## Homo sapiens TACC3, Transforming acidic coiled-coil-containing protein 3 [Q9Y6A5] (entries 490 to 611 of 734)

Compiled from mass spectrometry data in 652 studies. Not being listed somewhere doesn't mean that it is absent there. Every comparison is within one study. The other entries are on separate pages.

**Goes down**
- leader vs follower subpopulation [conditioned medium of human H1299 leader subpopulation cells vs conditioned medium of human H1299 follower subpopulation cells]: 1.7-fold (n=4)
- 14 days of differentiation (PBS) vs undifferentiated [human neural stem cells differentiated in culture for 14 days vs human neural stem cells in culture]: 2-fold (n=3)
- GC7 vs untreated [human DU145 prostate cancer cells]: 1.5-fold (n=3)
- embryoid bodies vs iPSCs [embryoid bodies differentiated from human hi12 iPSCs vs human hi12 induced pluripotent stem cells]: 1.5-fold (n=3)
- embryoid body differentiation vs undifferentiated stem cells [embryoid bodies differentiated from human H9 embryonic stem cells vs human H9 embryonic stem cells]: 1.8-fold (n=3)
- embryoid body differentiation vs undifferentiated stem cells [embryoid bodies differentiated from human HS980 embryonic stem cells vs human HS980 embryonic stem cells]: 2.4-fold (n=3)
- orthochromatic stage vs polychromatophilic stage [FACS-sorted erythroid cells from in vitro differentiation of human CD34+ hematopoietic stem and progenitor cells]: 4-fold (n=4)
- doxycycline-induced EWSR1-FLI1 knockdown vs untreated [human EW-22 Ewing sarcoma cells with doxycycline-inducible EWSR1-FLI1 shRNA]: 3.3-fold (n=3)
- doxycycline-induced EWSR1-ERG knockdown vs untreated [human EW-3 Ewing sarcoma cells with doxycycline-inducible EWSR1-ERG shRNA]: 3.1-fold (n=3)
- 5 µM FRB44 vs untreated [patient-derived GNS166 glioma stem cells cultured as adherent neural stem cell cultures]: 1.8-fold (n=4)
- 5 µM FRB56 vs untreated [patient-derived GNS166 glioma stem cells cultured as adherent neural stem cell cultures]: 1.7-fold (n=4)
- YRDC knockdown vs control knockdown, both in high threonine medium [human GSC456 glioblastoma stem cells]: 1.7-fold (n=4)
- NUP58 hypomorphic mutant clones vs empty vector control, both early passage [human HAP1 cells]: 1.5-fold (n=3)
- gefitinib-resistant HCC827/GR vs parental HCC827 [human HCC827 lung adenocarcinoma cells]: 5.6-fold (n=3)
- TGFB1 (10 ng/mL, 48 h) vs untreated [human HCCLM3 hepatocellular carcinoma cells]: 3.5-fold (n=3)
- miR-497-5p mimic vs negative control mimic [human HCT116 colorectal cancer cells]: 1.7-fold (n=3)
- 40 µM berberine vs DMSO control [human HCT116 colon cancer cells]: quantified only in control (n=3, technical repeats)
- auxin-induced UPF1 depletion (24 h) vs DMSO [human HCT116 cells with auxin-inducible degron-tagged UPF1]: 1.6-fold (n=4)
- MRPS27 knockout vs wild type [human HEK293 cells]: 2.1-fold (n=4)
- 14 days on 2D polystyrene vs day 0 [CD34-positive hematopoietic stem cells from mobilized peripheral blood of healthy donors, expanded in vitro]: 1.6-fold (n=4)
- HK83 Δtle5 Δglh vs wild-type HK83, both with A. actinomycetemcomitans JP2 [immortalized human gingival keratinocyte HGEK-16 cells]: 1.9-fold (n=6)
- CD44 siRNA knockdown vs control [human Hs578T breast cancer cells]: 1.4-fold (n=3)
- miR-940 overexpression vs control pre-miR transfection [human HT-1080 fibrosarcoma cells]: quantified only in control miR (n=4)
- RSL3 vs vehicle (DMSO) [human HT-1080 fibrosarcoma cells]: 1.8-fold (n=3)
- PHD2 and GSTP1 double knockout vs control [human HT29 colorectal cancer cells]: 2.4-fold (n=3)
- MERS-CoV infection (24 h) vs mock [human Huh7 hepatoma cells]: 1.4-fold (n=3)
- dengue virus 2 infection vs mock, in empty-vector control cells [human Huh7.5 hepatoma cells transduced with lentivirus]: 2.2-fold (n=5)
- replicative senescent vs proliferative [NP-40-soluble fraction of human IMR90 lung fibroblasts]: 1.9-fold (n=4)
- replicative senescent vs proliferative, both ATP-supplemented [NP-40-soluble fraction of human IMR90 lung fibroblasts]: 2.3-fold (n=4)
- replicative senescent vs proliferative [total lysate of human IMR90 lung fibroblasts]: 2.2-fold (n=4)
- Inflachromene (5 days) vs untreated [proliferative early-passage human IMR90 lung fibroblasts]: quantified only in untreated (n=3)
- serum starvation (0.01% FBS, 1 day) vs complete medium [proliferative early-passage human IMR90 lung fibroblasts]: 8.3-fold (n=3)
- hydrogen peroxide (2 h, lysed 24 h later) vs untreated [proliferative early-passage human IMR90 lung fibroblasts]: 2-fold (n=3)
- replicative senescence vs proliferative cells [human IMR90 lung fibroblasts]: 1.9-fold (n=4)
- induced hepatocytes vs iPSCs, both control [induced hepatocytes differentiated from human iPSCs in culture vs human induced pluripotent stem cells]: quantified only in iPSC control (n=5)
- Ngn2-induced neurons (18 days) vs hiPSCs [human hiPSC-derived Ngn2-induced neurons vs human hiPSCs]: 43-fold (n=2)
- day 1 vs day 0 of neuronal differentiation [H9 human embryonic stem cells differentiating into induced neurons by NGN2 induction]: 1.8-fold (n=2)
- day 2 vs day 0 of neuronal differentiation [H9 human embryonic stem cells differentiating into induced neurons by NGN2 induction]: 2.7-fold (n=2)
- day 4 vs day 0 of neuronal differentiation [H9 human embryonic stem cells differentiating into induced neurons by NGN2 induction]: 5.4-fold (n=2)
- day 6 vs day 0 of neuronal differentiation [H9 human embryonic stem cells differentiating into induced neurons by NGN2 induction]: 4.9-fold (n=2); this study has 3 more such comparisons
- 9 days of differentiation vs undifferentiated iPSCs [human iPSC-derived NGN2-induced glial-free excitatory neurons (igNeurons) differentiated from iPSCs]: quantified only in iPSC day 0 (n=3)
- day 40 neurons vs undifferentiated iPSCs [human iPSC-derived NGN2-induced glial-free excitatory neurons (igNeurons) differentiated from iPSCs]: quantified only in iPSC day 0 (n=3)
- day 7 of neuronal induction vs undifferentiated iPSCs [human iPSC-derived cells carrying doxycycline-inducible NGN2, cultured feeder-free]: quantified only in iPSC (n=3)
- day 60 vs day 5 of maturation, wild type [human iPSC-derived cardiomyocytes]: quantified only in WT day 5 (n=3)
- day 60 vs day 5 of maturation, cTnC D65A mutant [human iPSC-derived cardiomyocytes]: quantified only in D65A day 5 (n=3)
- iPSC-derived endothelial cells (day 21) vs undifferentiated iPSCs [human iPSC-derived endothelial cells vs human induced pluripotent stem cells]: quantified only in iPSC (n=3)
- day 17 of differentiation vs day 0 [human induced pluripotent stem cells differentiated into keratinocytes in culture]: 10-fold (n=5)
- day 3 of neuronal differentiation vs undifferentiated iPSCs [human KOLF2.1J iPSCs differentiated into neurons in culture]: 5.4-fold (n=5)
- day 7 of neuronal differentiation vs undifferentiated iPSCs [human KOLF2.1J iPSCs differentiated into neurons in culture]: 48-fold (n=5)
- day 10 of neuronal differentiation vs undifferentiated iPSCs [human KOLF2.1J iPSCs differentiated into neurons in culture]: quantified only in day 0 (n=5)
- day 14 of neuronal differentiation vs undifferentiated iPSCs [human KOLF2.1J iPSCs differentiated into neurons in culture]: 15-fold (n=5)
- day 3 vs day 0 of doxycycline-induced NGN3 differentiation [human NGN3-inducible iPSC-derived neurons (NGN3m line) differentiated in culture]: 3.9-fold (n=3)
- day 5 vs day 0 of doxycycline-induced NGN3 differentiation [human NGN3-inducible iPSC-derived neurons (NGN3m line) differentiated in culture]: quantified only in Day 0 (n=3)
- day 5 vs day 3 of doxycycline-induced NGN3 differentiation [human NGN3-inducible iPSC-derived neurons (NGN3m line) differentiated in culture]: quantified only in Day 3 (n=3)
- day 4 of differentiation vs day 0 iPSCs [human Ff-I01 iPSCs differentiated into hepatocyte-like cells in 2D culture]: 7.2-fold (n=2)
- day 7 of differentiation vs day 0 iPSCs [human Ff-I01 iPSCs differentiated into hepatocyte-like cells in 2D culture]: 7.3-fold (n=3)
- day 9 of differentiation vs day 0 iPSCs [human Ff-I01 iPSCs differentiated into hepatocyte-like cells in 2D culture]: 6.3-fold (n=3)
- day 11 of differentiation vs day 0 iPSCs [human Ff-I01 iPSCs differentiated into hepatocyte-like cells in 2D culture]: 9.8-fold (n=3); this study has 3 more such comparisons
- CTL019 CAR-T cells (3 days) vs no CAR-T cells, non-targeting control [human JeKo-1 mantle cell lymphoma cells with CRISPR activation]: 1.6-fold (n=3)
- activation for 18 h vs unstimulated [human Jurkat T cells]: 1.6-fold (n=3)
- pitavastatin (24 h) vs DMSO, in BRAF-inhibitor resistant cells [human K029A melanoma cells]: 2.5-fold (n=3)
- PMA vs untreated, in SNORD127-inactivated cells [human K562 cells with SNORD127 gene inactivated]: 9.5-fold (n=3)
- PMA vs untreated, in SNORD98-inactivated cells [human K562 cells with SNORD98 gene inactivated]: 9.7-fold (n=4)
- PMA vs untreated, in SNORD91A-inactivated cells [human K562 cells with SNORD91A gene inactivated]: 13-fold (n=4)
- imatinib-resistant ImR vs parental K562, both drug-free [human K562 chronic myeloid leukemia cells and their imatinib-resistant derivative ImR]: 1.4-fold (n=4)
- imatinib vs untreated in K562 [human K562 chronic myeloid leukemia cells and their imatinib-resistant derivative ImR]: 1.7-fold (n=4)
- differentiation day 1 (24 h) vs proliferating myoblasts (day -1) [immortalized human KM155C25 skeletal muscle satellite cells]: 2-fold (n=3)
- differentiation day 2 (48 h) vs proliferating myoblasts (day -1) [immortalized human KM155C25 skeletal muscle satellite cells]: 3.2-fold (n=3)
- differentiation day 3 (72 h) vs proliferating myoblasts (day -1) [immortalized human KM155C25 skeletal muscle satellite cells]: 3.2-fold (n=3)
- differentiation day 4 (96 h) vs proliferating myoblasts (day -1) [immortalized human KM155C25 skeletal muscle satellite cells]: 3.3-fold (n=3)
- 10 nM R1881 vs ethanol vehicle [human LNCaP cells grown in charcoal-stripped serum medium]: 5.8-fold (n=3)
- compound T (48 h) vs DMSO [human LNCaP cells]: 3-fold (n=3)
- stimulation (anti-CD3/CD28, IL-12, IL-18, 18 h) vs IL-2 only [IL-2 expanded human MAIT cells isolated from blood and cultured]: 1.6-fold (n=4)
- ovariectomy with vehicle vs intact mice with vehicle [MM134 human lobular carcinoma cell xenograft tumours grown intraductally in mouse mammary glands]: 2.4-fold (n=5)
- TGF-β1 (10 days) vs untreated [human MCF10A cells]: 1.4-fold (n=2)
- STARD7 shRNA knockdown vs control shRNA [human MCF7 breast cancer cells]: 5.1-fold (n=3)
- palbociclib (7 days) vs DMSO, in serum-containing medium [human MDA-MB-231 breast cancer cells]: 2.8-fold (n=2)
- palbociclib (7 days) vs DMSO, serum-free medium for the last 24 h [human MDA-MB-231 breast cancer cells]: 2.4-fold (n=3)
- doxycycline-induced CTTN knockdown vs uninduced [Mel-167 circulating melanoma tumor cell line with doxycycline-inducible CTTN shRNA]: 5.4-fold (n=3)
- day 2 vs day 0 of adipogenic induction, no inhibitor [human mesenchymal stem cells during induced adipogenic differentiation]: 5.9-fold (n=3)
- doxycycline-induced EWSR1-FLI1 knockdown vs untreated [human MHH-ES-1 Ewing sarcoma cells with doxycycline-inducible EWSR1-FLI1 shRNA]: 5.4-fold (n=3)
- JPH203 vs untreated [human MIA PaCa-2 pancreatic cancer cells]: 1.6-fold (n=3)
- palbociclib (24 h) vs DMSO [human MM.1S multiple myeloma cells]: 2.8-fold (n=2)
- YKL-06-102 (24 h) vs DMSO [human MM.1S multiple myeloma cells]: 2.3-fold (n=2)
- dexamethasone vs solvent control [human MM1.S multiple myeloma cells]: 1.6-fold (n=4)
- dexamethasone plus spironolactone 10 µM vs solvent control [human MM1.S multiple myeloma cells]: 1.7-fold (n=4)
- 100 nM crenolanib vs DMSO control [human MOLM-14 acute myeloid leukemia cells]: 1.8-fold (n=3)
- crenolanib plus HPI-1 combination vs DMSO control [human MOLM-14 acute myeloid leukemia cells]: 1.8-fold (n=3)
- ALKAL2 with lorlatinib vs ALKAL2 alone, 24 h [human NB1 neuroblastoma cells]: 1.8-fold (n=2)
- IFN-γ (48 h) vs no IFN-γ, both with PTP4A1 siRNA [human NCI-H1944 lung adenocarcinoma cells]: 1.6-fold (n=3)
- day 21 neural stem cells vs day 0 iPSCs [3D neural stem cell spheroids derived from human SBAD2 iPSCs by neural induction vs human SBAD2 induced pluripotent stem cells]: quantified only in hiPSC D0 (n=5)
- doxycycline-induced CDS2 knockout vs DMSO vehicle [human OMM2.5 uveal melanoma cells expressing Cas9 with a doxycycline-inducible CDS2 sgRNA]: 3.2-fold (n=3)
- RMC-7977 (24 h) vs DMSO [human PANC-1 pancreatic cancer cells]: 1.8-fold (n=3)
- RMC-7977 (168 h) vs DMSO [human PANC-1 pancreatic cancer cells]: 2.3-fold (n=3)
- sotorasib (3 days) vs DMSO [human pancreatic ductal adenocarcinoma cells]: 1.8-fold (n=3)
- sotorasib (5 days) vs DMSO [human pancreatic ductal adenocarcinoma cells]: 1.5-fold (n=3)
- day 59 duct-like organoids vs day 13 pancreatic progenitors [pancreatic cells differentiated in vitro from human embryonic stem cell line HUES8]: 2.2-fold (n=3)
- compound T (48 h) vs DMSO [human PC3 cells]: 2.7-fold (n=3)
- β-boswellic acid (50 µM, 48 h) vs untreated [human PC-3 prostate cancer cells]: 4.3-fold (n=3)
- day 3 vs day 0 of neuronal induction, 2D culture [human ReNcell neural stem cells differentiated into neurons]: 7.3-fold (n=2)
- day 8 vs day 0 of neuronal induction, 2D culture [human ReNcell neural stem cells differentiated into neurons]: 3.1-fold (n=2)
- day 18 vs day 0 of neuronal induction, 2D culture [human ReNcell neural stem cells differentiated into neurons]: 1.8-fold (n=2)
- day 3 vs day 0 of neuronal induction, 3D culture [human ReNcell neural stem cells differentiated into neurons]: 1.9-fold (n=2)
- day 18 vs day 0 of neuronal induction, 3D culture [human ReNcell neural stem cells differentiated into neurons]: 2.6-fold (n=2)
- 12 h after enzymatic dissociation vs undissociated monolayer [human induced pluripotent stem cell-derived retinal pigment epithelium monolayers]: 1.3-fold (n=3)
- palbociclib 6 days vs 2 days [human RPE1 cells arrested in G1 with palbociclib]: 1.9-fold (n=3)
- FT671 vs DMSO, undifferentiated [human SH-SY5Y neuroblastoma cells]: 1.7-fold (n=3)
- retinoic acid then retinoic acid plus TPA in 10% FBS for 6 days vs undifferentiated [human SH-SY5Y neuroblastoma cells]: 2.2-fold (n=3)
- differentiation for 10 days vs undifferentiated, wild type [human SH-SY5Y neuroblastoma cells]: 22-fold (n=3)
- 10-fold excess cysteine vs complete medium (24 h) [human SKBR3 cells]: 1.7-fold (n=3)
- doxycycline-induced EWSR1-FLI1 knockdown vs untreated [human SK-ES-1 Ewing sarcoma cells with doxycycline-inducible EWSR1-FLI1 shRNA]: 2-fold (n=3)
- 4 days vs 0 min of differentiation [human pluripotent stem cells differentiating into cerebral organoids]: 1.3-fold (n=4)
- 8 days vs 0 min of differentiation [human pluripotent stem cells differentiating into cerebral organoids]: 1.5-fold (n=4)
- DOT1L inhibitor plus EZH2 inhibitor vs DMSO [human SU-DHL-6 diffuse large B cell lymphoma cells]: 1.6-fold (n=4)
- hypoxia vs normoxia, both at pH 6.4 [human SW1222 colorectal cancer cells]: 3.3-fold (n=3)
- acidic pH 6.4 vs pH 7.4, both in hypoxia [human SW1222 colorectal cancer cells]: 2.7-fold (n=3)
- MVA infection (12 h) vs mock-infected (12 h) [PMA-differentiated human THP-1 macrophages]: 1.5-fold (n=2)
- PMA-differentiated M0 macrophages vs undifferentiated THP-1 monocytes [PMA-differentiated human THP-1 macrophages vs human THP-1 cells]: 2.9-fold (n=3)
- prostratin vs untreated [human U1 promonocytic cells latently infected with HIV-1]: 1.3-fold (n=3)
- Nutlin-3a (24 h) vs DMSO, in parental cells [human U2OS osteosarcoma cells]: 3.3-fold (n=10)
- Nutlin-3a (24 h) vs DMSO, in RFX7 knock-out cells [human U2OS osteosarcoma cells]: 5.9-fold (n=10)
- 1 nM R1881 for 28 h vs DMSO [human VCaP prostate cancer cells after 2 days in hormone-deprived medium]: 1.5-fold (n=3)